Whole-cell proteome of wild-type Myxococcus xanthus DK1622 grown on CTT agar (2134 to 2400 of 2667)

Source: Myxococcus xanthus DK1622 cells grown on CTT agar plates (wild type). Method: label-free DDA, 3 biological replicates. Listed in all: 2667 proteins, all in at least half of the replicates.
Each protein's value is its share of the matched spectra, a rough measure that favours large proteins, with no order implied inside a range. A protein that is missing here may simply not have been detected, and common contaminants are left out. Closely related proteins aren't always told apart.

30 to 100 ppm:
{"gene": "acyP", "description": "Acylphosphatase"}
{"gene": "alr", "description": "Alanine racemase"}
{"gene": "batB", "description": "BatB protein"}
{"gene": "bglA", "description": "Beta-glucosidase A"}
{"gene": "bioD", "description": "ATP-dependent dethiobiotin synthetase BioD"}
{"gene": "bioF", "description": "8-amino-7-oxononanoate synthase"}
{"gene": "birA", "description": "Bifunctional ligase/repressor BirA"}
{"gene": "clpA", "description": "ATP-dependent Clp protease, ATP-binding subunit ClpA"}
{"gene": "cutA", "description": "Divalent ion tolerance protein"}
{"gene": "exoD", "description": "Exopolysaccharide synthesis protein ExoD"}
{"gene": "glgX", "description": "Glycogen operon protein GlgX homolog"}
{"gene": "gloA", "description": "Lactoylglutathione lyase"}
{"gene": "glp", "description": "Glycerol 3-phosphate permease"}
{"gene": "gpmA", "description": "2,3-bisphosphoglycerate-dependent phosphoglycerate mutase"}
{"gene": "hemD", "description": "Uroporphyrinogen-III synthase"}
{"gene": "katE", "description": "Catalase"}
{"gene": "lgt", "description": "Prolipoprotein diacylglyceryl transferase"}
{"gene": "lptD", "description": "LPS-assembly protein LptD"}
{"gene": "mraZ", "description": "Transcriptional regulator MraZ"}
{"gene": "mreC", "description": "Cell shape-determining protein MreC"}
{"gene": "mrpA", "description": "Sensor histidine kinase MrpA"}
{"gene": "msrB", "description": "Peptide methionine sulfoxide reductase MsrB"}
{"gene": "MXAN_0010", "description": "CapA family protein"}
{"gene": "MXAN_0022", "description": "Putative lipoprotein"}
{"gene": "MXAN_0048", "description": "Uncharacterized protein"}
{"gene": "MXAN_0055", "description": "Phosphatidate phosphatase APP1 catalytic domain-containing protein"}
{"gene": "MXAN_0095", "description": "Sensory box histidine kinase/response regulator"}
{"gene": "MXAN_0116", "description": "Sigma-54 dependent transcriptional regulator, Fis family"}
{"gene": "MXAN_0179", "description": "Metallo-beta-lactamase family protein"}
{"gene": "MXAN_0235", "description": "Putative lipoprotein"}
{"gene": "MXAN_0245", "description": "Histidine kinase"}
{"gene": "MXAN_0289", "description": "Putative membrane protein"}
{"gene": "MXAN_0343", "description": "TIGR02265 family protein"}
{"gene": "MXAN_0371", "description": "Uncharacterized protein"}
{"gene": "MXAN_0390", "description": "4-hydroxy-4-methyl-2-oxoglutarate aldolase"}
{"gene": "MXAN_0441", "description": "Putative membrane protein"}
{"gene": "MXAN_0579", "description": "SAM-dependent methyltransferase"}
{"gene": "MXAN_0625", "description": "Aldehyde dehydrogenase"}
{"gene": "MXAN_0651", "description": "DUF3037 domain-containing protein"}
{"gene": "MXAN_0662", "description": "Lipoprotein"}
{"gene": "MXAN_0726", "description": "Response regulator"}
{"gene": "MXAN_0753", "description": "Oxidoreductase, NAD-binding"}
{"gene": "MXAN_0775", "description": "Putative membrane protein"}
{"gene": "MXAN_0810", "description": "Uncharacterized protein"}
{"gene": "MXAN_0822", "description": "Putative lipoprotein"}
{"gene": "MXAN_0825", "description": "SnoaL-like domain-containing protein"}
{"gene": "MXAN_0844", "description": "Uncharacterized protein"}
{"gene": "MXAN_0892", "description": "NAD dependent epimerase/dehydratase family protein"}
{"gene": "MXAN_1097", "description": "Efflux ABC transporter, permease/ATP-binding protein"}
{"gene": "MXAN_1101", "description": "UDP-N-acetylglucosamine 2-epimerase"}
{"gene": "MXAN_1145", "description": "DnaJ domain/tetratricopeptide repeat domain protein"}
{"gene": "MXAN_1181", "description": "DUF4178 domain-containing protein"}
{"gene": "MXAN_1332", "description": "Cytochrome c domain-containing protein"}
{"gene": "MXAN_1350", "description": "Histidine kinase"}
{"gene": "MXAN_1353", "description": "Uncharacterized protein"}
{"gene": "MXAN_1377", "description": "ABC transporter, ATP-binding protein"}
{"gene": "MXAN_1380", "description": "Conserved domain protein"}
{"gene": "MXAN_1393", "description": "ATPase, histidine kinase-, DNA gyrase B-, and HSP90-like domain protein"}
{"gene": "MXAN_1407", "description": "Aminotransferase, classes I and II"}
{"gene": "MXAN_1429", "description": "Response regulator receiver domain/DnaJ domain protein"}
{"gene": "MXAN_1445", "description": "TIGR02265 family protein"}
{"gene": "MXAN_1493", "description": "Uncharacterized protein"}
{"gene": "MXAN_1553", "description": "Histidine kinase"}
{"gene": "MXAN_1603", "description": "Putative non-ribosomal peptide synthetase"}
{"gene": "MXAN_1647", "description": "DinB-like domain-containing protein"}
{"gene": "MXAN_1784", "description": "ODP domain-containing protein"}
{"gene": "MXAN_1913", "description": "Thioredoxin family protein"}
{"gene": "MXAN_1915", "description": "Polysaccharide biosynthesis/export protein"}
{"gene": "MXAN_1984", "description": "Zinc ribbon domain-containing protein"}
{"gene": "MXAN_2025", "description": "DUF2914 domain-containing protein"}
{"gene": "MXAN_2034", "description": "Enoyl-CoA hydratase/isomerase family protein"}
{"gene": "MXAN_2045", "description": "DUF192 domain-containing protein"}
{"gene": "MXAN_2097", "description": "Beta-ketoacyl synthase N-terminal domain-containing protein"}
{"gene": "MXAN_2205", "description": "Uncharacterized protein"}
{"gene": "MXAN_2271", "description": "Elongation factor G-binding protein C-terminal treble-clef zinc-finger domain-containing protein"}
{"gene": "MXAN_2276", "description": "Lipoprotein"}
{"gene": "MXAN_2290", "description": "Putative lipoprotein"}
{"gene": "MXAN_2317", "description": "Sensory box histidine kinase/response regulator"}
{"gene": "MXAN_2357", "description": "Conserved domain protein"}
{"gene": "MXAN_2370", "description": "GAF domain protein"}
{"gene": "MXAN_2386", "description": "Putative sensory box histidine kinase/response regulator"}
{"gene": "MXAN_2401", "description": "Methyltransferase"}
{"gene": "MXAN_2444", "description": "Flagellar hook-length control protein-like C-terminal domain-containing protein"}
{"gene": "MXAN_2447", "description": "FliP/MopC/SpaP family protein"}
{"gene": "MXAN_2522", "description": "Uncharacterized protein"}
{"gene": "MXAN_2527", "description": "Putative membrane protein"}
{"gene": "MXAN_2530", "description": "EAL domain protein"}
{"gene": "MXAN_2548", "description": "Pseudouridine synthase"}
{"gene": "MXAN_2587", "description": "Rhodanese domain-containing protein"}
{"gene": "MXAN_2588", "description": "Rhodanese/MoeB/ThiF domain protein"}
{"gene": "MXAN_2601", "description": "Conserved domain protein"}
{"gene": "MXAN_2616", "description": "PD-(D/E)XK endonuclease-like domain-containing protein"}
{"gene": "MXAN_2617", "description": "DNA helicase"}
{"gene": "MXAN_2631", "description": "Peptidase, M28 (Aminopeptidase S) family"}
{"gene": "MXAN_2641", "description": "Pyridoxal phosphate homeostasis protein"}
{"gene": "MXAN_2662", "description": "Hydrolase, NUDIX family"}
{"gene": "MXAN_2723", "description": "Adenylate/guanylate cyclase domain protein"}
{"gene": "MXAN_2748", "description": "Class II glutamine amidotransferase domain protein"}
{"gene": "MXAN_2793", "description": "Putative lipoprotein"}
{"gene": "MXAN_2803", "description": "NRDE family protein"}
{"gene": "MXAN_2844", "description": "Putative succinate-semialdehyde dehydrogenase"}
{"gene": "MXAN_2921", "description": "Putative mannosyltransferase"}
{"gene": "MXAN_2926", "description": "Ferredoxin, 2Fe-2S"}
{"gene": "MXAN_2958", "description": "Tetratricopeptide repeat protein"}
{"gene": "MXAN_2964", "description": "Putative alpha-methylacyl-CoA racemase"}
{"gene": "MXAN_2997", "description": "HAMP domain/GAF domain/GGDEF domain protein"}
{"gene": "MXAN_3062", "description": "Thiol:disulfide interchange protein DsbD N-terminal domain-containing protein"}
{"gene": "MXAN_3131", "description": "Recombination-associated protein RdgC"}
{"gene": "MXAN_3163", "description": "OmpA domain protein"}
{"gene": "MXAN_3189", "description": "Uncharacterized protein"}
{"gene": "MXAN_3190", "description": "Methyltransferase domain-containing protein"}
{"gene": "MXAN_3223", "description": "EVE domain-containing protein"}
{"gene": "MXAN_3275", "description": "VWA domain-containing protein"}
{"gene": "MXAN_3331", "description": "Deoxynucleoside kinase family protein"}
{"gene": "MXAN_3342", "description": "Transcription factor zinc-finger domain-containing protein"}
{"gene": "MXAN_3343", "description": "Histidine kinase"}
{"gene": "MXAN_3361", "description": "ATPase, AAA family"}
{"gene": "MXAN_3421", "description": "EfeO-type cupredoxin-like domain-containing protein"}
{"gene": "MXAN_3457", "description": "Uncharacterized protein"}
{"gene": "MXAN_3475", "description": "SCP2 domain-containing protein"}
{"gene": "MXAN_3566", "description": "Amidase"}
{"gene": "MXAN_3640", "description": "Siderophore biosynthesis aminotransferase"}
{"gene": "MXAN_3646", "description": "Isochorismate synthase"}
{"gene": "MXAN_3647", "description": "2,3-dihydro-2,3-dihydroxybenzoate dehydrogenase"}
{"gene": "MXAN_3679", "description": "HTH-type transcriptional regulator"}
{"gene": "MXAN_3687", "description": "Pentapeptide repeat domain protein"}
{"gene": "MXAN_3701", "description": "Uncharacterized protein"}
{"gene": "MXAN_3835", "description": "Putative lipoprotein"}
{"gene": "MXAN_3849", "description": "Uncharacterized protein"}
{"gene": "MXAN_3888", "description": "DUF3616 domain-containing protein"}
{"gene": "MXAN_3920", "description": "Putative sporulation initiation inhibitor protein"}
{"gene": "MXAN_3955", "description": "Serine/threonine protein kinase"}
{"gene": "MXAN_3969", "description": "1-acyl-sn-glycerol-3-phosphate acyltransferase"}
{"gene": "MXAN_3972", "description": "Hydrolase, alpha/beta fold family"}
{"gene": "MXAN_3989", "description": "Uncharacterized protein"}
{"gene": "MXAN_3998", "description": "SH3b domain-containing protein"}
{"gene": "MXAN_4029", "description": "FHA domain/GGDEF domain protein"}
{"gene": "MXAN_4044", "description": "Cytidine and deoxycytidylate deaminase zinc-binding domain protein"}
{"gene": "MXAN_4050", "description": "Dioxygenase"}
{"gene": "MXAN_4053", "description": "Histidine kinase"}
{"gene": "MXAN_4066", "description": "Molybdopterin biosynthesis protein"}
{"gene": "MXAN_4070", "description": "Uncharacterized protein"}
{"gene": "MXAN_4092", "description": "Outer membrane protein beta-barrel domain-containing protein"}
{"gene": "MXAN_4186", "description": "Calcineurin-like phosphoesterase domain-containing protein"}
{"gene": "MXAN_4196", "description": "Sigma-54 dependent DNA-binding response regulator"}
{"gene": "MXAN_4206", "description": "Oxidoreductase, short chain dehydrogenase/reductase family"}
{"gene": "MXAN_4241", "description": "Uncharacterized protein"}
{"gene": "MXAN_4280", "description": "PLD phosphodiesterase domain-containing protein"}
{"gene": "MXAN_4335", "description": "Hydrolase, NUDIX family"}
{"gene": "MXAN_4344", "description": "Putative lipoprotein"}
{"gene": "MXAN_4355", "description": "YceI-like family protein"}
{"gene": "MXAN_4436", "description": "General secretory system II protein E, N-terminal domain protein"}
{"gene": "MXAN_4447", "description": "Tetratricopeptide repeat protein"}
{"gene": "MXAN_4525", "description": "Non-ribosomal peptide synthase MxaA"}
{"gene": "MXAN_4545", "description": "Tetratricopeptide repeat protein"}
{"gene": "MXAN_4557", "description": "Serine/threonine kinase family protein"}
{"gene": "MXAN_4560", "description": "Phosphate/phosphite/phosphonate ABC transporter substrate-binding protein"}
{"gene": "MXAN_4580", "description": "Sigma-54 dependent DNA-binding response regulator"}
{"gene": "MXAN_4600", "description": "Radical SAM domain protein"}
{"gene": "MXAN_4659", "description": "Putative Flp pilus-assembly TadG-like N-terminal domain-containing protein"}
{"gene": "MXAN_4669", "description": "MotA/TolQ/ExbB proton channel family protein"}
{"gene": "MXAN_4676", "description": "Peptidyl-prolyl cis-trans isomerase"}
{"gene": "MXAN_4679", "description": "DUF58 domain-containing protein"}
{"gene": "MXAN_4717", "description": "Response regulator/DnaJ domain protein"}
{"gene": "MXAN_4740", "description": "Putative membrane protein"}
{"gene": "MXAN_4760", "description": "Cytosol aminopeptidase N-terminal domain protein"}
{"gene": "MXAN_4780", "description": "Phosphoglycerate mutase family protein"}
{"gene": "MXAN_4799", "description": "OmpA domain protein"}
{"gene": "MXAN_4904", "description": "Tetratricopeptide repeat protein"}
{"gene": "MXAN_4925", "description": "Methyltransferase"}
{"gene": "MXAN_4976", "description": "Outer membrane protein beta-barrel domain-containing protein"}
{"gene": "MXAN_5047", "description": "Uncharacterized protein"}
{"gene": "MXAN_5089", "description": "DUF1844 domain-containing protein"}
{"gene": "MXAN_5122", "description": "Spermine/spermidine synthase family protein"}
{"gene": "MXAN_5134", "description": "MutS domain protein"}
{"gene": "MXAN_5156", "description": "Pesticin C-terminal domain-containing protein"}
{"gene": "MXAN_5165", "description": "GMC oxidoreductase family protein"}
{"gene": "MXAN_5184", "description": "Histidine kinase"}
{"gene": "MXAN_5245", "description": "RNA polymerase sigma factor 70 region 4 type 2 domain-containing protein"}
{"gene": "MXAN_5252", "description": "GST N-terminal domain-containing protein"}
{"gene": "MXAN_5290", "description": "Putative lipoprotein"}
{"gene": "MXAN_5292", "description": "DUF4034 domain-containing protein"}
{"gene": "MXAN_5300", "description": "Outer membrane protein beta-barrel domain-containing protein"}
{"gene": "MXAN_5339", "description": "Frataxin family protein"}
{"gene": "MXAN_5411", "description": "DGPF domain protein"}
{"gene": "MXAN_5467", "description": "Metallophosphoesterase"}
{"gene": "MXAN_5519", "description": "Beta-lactamase"}
{"gene": "MXAN_5578", "description": "1-acyl-sn-glycerol-3-phosphate acyltransferase"}
{"gene": "MXAN_5579", "description": "Putative lysyl-tRNA synthetase-related protein GenX"}
{"gene": "MXAN_5629", "description": "Alcohol dehydrogenase, iron-containing"}
{"gene": "MXAN_5656", "description": "Response regulator"}
{"gene": "MXAN_5707", "description": "PilZ domain-containing protein"}
{"gene": "MXAN_5721", "description": "Metallo-beta-lactamase family protein"}
{"gene": "MXAN_5744", "description": "Carboxyl-terminal protease family protein"}
{"gene": "MXAN_5749", "description": "Uncharacterized protein"}
{"gene": "MXAN_5752", "description": "Ig-like domain-containing protein"}
{"gene": "MXAN_5810", "description": "Glycerophosphoryl diester phosphodiesterase family protein"}
{"gene": "MXAN_5813", "description": "Zinc finger/thioredoxin putative domain-containing protein"}
{"gene": "MXAN_5861", "description": "DNA methylase adenine-specific domain-containing protein"}
{"gene": "MXAN_5864", "description": "Putative membrane protein"}
{"gene": "MXAN_5885", "description": "2-hydroxychromene-2-carboxylate isomerase family protein"}
{"gene": "MXAN_5900", "description": "DUF4440 domain-containing protein"}
{"gene": "MXAN_5935", "description": "Purine nucleoside phosphorylase"}
{"gene": "MXAN_5968", "description": "tRNAHis guanylyltransferase family protein"}
{"gene": "MXAN_5974", "description": "Hydrolase, alpha/beta fold family"}
{"gene": "MXAN_6004", "description": "Methyltransferase type 12"}
{"gene": "MXAN_6010", "description": "Putative DNA-binding regulatory protein"}
{"gene": "MXAN_6013", "description": "DnaJ domain protein"}
{"gene": "MXAN_6046", "description": "Response regulator"}
{"gene": "MXAN_6071", "description": "Putative anthranilate synthase, glutamine amidotransferase component"}
{"gene": "MXAN_6144", "description": "Putative oxygen-dependent FAD-linked oxidoreductase"}
{"gene": "MXAN_6194", "description": "Bacillithiol biosynthesis deacetylase BshB1"}
{"gene": "MXAN_6198", "description": "Uncharacterized protein"}
{"gene": "MXAN_6228", "description": "Uncharacterized protein"}
{"gene": "MXAN_6327", "description": "DUF4230 domain-containing protein"}
{"gene": "MXAN_6381", "description": "Lipoprotein"}
{"gene": "MXAN_6456", "description": "Putative ABC transporter, periplasmic substrate-binding protein"}
{"gene": "MXAN_6465", "description": "Translocation and assembly module TamB C-terminal domain-containing protein"}
{"gene": "MXAN_6576", "description": "Iron-binding protein"}
{"gene": "MXAN_6641", "description": "Uncharacterized protein"}
{"gene": "MXAN_6690", "description": "Circadian phase modifier CpmA-like protein"}
{"gene": "MXAN_6716", "description": "Putative TonB dependent receptor"}
{"gene": "MXAN_6732", "description": "Class II aldolase/adducin domain protein"}
{"gene": "MXAN_6756", "description": "Thiaminase-2/PQQC domain-containing protein"}
{"gene": "MXAN_6852", "description": "ATP-dependent protease La (LON) domain protein"}
{"gene": "MXAN_6938", "description": "Putative methyl-accepting chemotaxis protein"}
{"gene": "MXAN_6971", "description": "Histidine kinase"}
{"gene": "MXAN_7022", "description": "Putative multidrug resistance protein NorM"}
{"gene": "MXAN_7049", "description": "Endonuclease V"}
{"gene": "MXAN_7159", "description": "Bacterial lipid A biosynthesis acyltransferase"}
{"gene": "MXAN_7187", "description": "Glycosyl transferase, group 1 family protein"}
{"gene": "MXAN_7192", "description": "Hydrolase, NUDIX family"}
{"gene": "MXAN_7198", "description": "Peptidase M64 N-terminal domain-containing protein"}
{"gene": "MXAN_7214", "description": "RNA polymerase sigma-70 factor, ECF subfamily"}
{"gene": "MXAN_7254", "description": "NAD(P)-binding domain-containing protein"}
{"gene": "MXAN_7322", "description": "Transcriptional regulator, LysR family"}
{"gene": "MXAN_7362", "description": "Response regulator/GGDEF domain protein"}
{"gene": "MXAN_7369", "description": "DNA-binding protein"}
{"gene": "MXAN_7383", "description": "Uncharacterized protein"}
{"gene": "MXAN_7389", "description": "Uncharacterized protein"}
{"gene": "MXAN_7448", "description": "Glycosyl transferase, group 2 family protein"}
{"gene": "MXAN_7502", "description": "Activator of Hsp90 ATPase homologue 1/2-like C-terminal domain-containing protein"}
{"gene": "MXAN_7515", "description": "HEAT repeat domain-containing protein"}
{"gene": "nuoH", "description": "NADH-quinone oxidoreductase subunit H"}
{"gene": "nuoN", "description": "NADH-quinone oxidoreductase subunit N"}
{"gene": "nusB", "description": "Transcription antitermination protein NusB"}
{"gene": "parA", "description": "Chromosome partitioning protein ParA"}
{"gene": "pilR2", "description": "PilR2"}
{"gene": "pip", "description": "Proline iminopeptidase"}
{"gene": "prtB", "description": "Protease B"}
{"gene": "pyrD", "description": "Dihydroorotate dehydrogenase (quinone)"}
{"gene": "radA", "description": "DNA repair protein radA"}
{"gene": "rimO", "description": "Ribosomal protein uS12 methylthiotransferase RimO"}
{"gene": "rimP", "description": "Ribosome maturation factor RimP"}
{"gene": "rnc", "description": "Ribonuclease 3"}
{"gene": "rplW", "description": "Large ribosomal subunit protein uL23"}
{"gene": "rpmG1", "description": "Large ribosomal subunit protein bL33A"}
{"gene": "rsmH", "description": "Ribosomal RNA small subunit methyltransferase H"}
{"gene": "secE", "description": "Protein translocase subunit SecE"}
{"gene": "selD", "description": "Selenide, water dikinase"}
{"gene": "socA", "description": "SocA oxidoreductase, short chain dehydrogenase/reductase family"}
{"gene": "tam", "description": "Trans-aconitate methyltransferase"}
{"gene": "tolR", "description": "Transport energizing protein TolR"}
{"gene": "treZ", "description": "Malto-oligosyltrehalose trehalohydrolase"}
{"gene": "ubiE", "description": "Ubiquinone/menaquinone biosynthesis C-methyltransferase UbiE"}
{"gene": "ung", "description": "Uracil-DNA glycosylase"}
{"gene": "xseB", "description": "Exodeoxyribonuclease 7 small subunit"}